Prefoldin subunit 1 (pfdn1), Danio rerio

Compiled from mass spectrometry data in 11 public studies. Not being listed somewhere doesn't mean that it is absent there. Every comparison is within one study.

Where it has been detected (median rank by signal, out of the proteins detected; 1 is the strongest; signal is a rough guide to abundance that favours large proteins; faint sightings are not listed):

larval trunk [rank 690 of 5700 (1 study)]
retina [rank 380 of 1300 (1 study)]
endothelial cells [rank 490 of 2000 (1 study)]
atrium [rank 1400 of 5300 (1 study)]
ventricle [rank 1600 of 5000 (1 study)]
liver [rank 1700 of 5200 (1 study)]
eye [rank 1400 of 2700 (1 study)]
embryo [rank 2200 of 5700 (2 studies, 740 to 3700)]
sperm [rank 2100 of 4700 (1 study)]
PAC2 cells [rank 3300 of 6400 (1 study)]
larva [rank 3300 of 6000 (1 study)]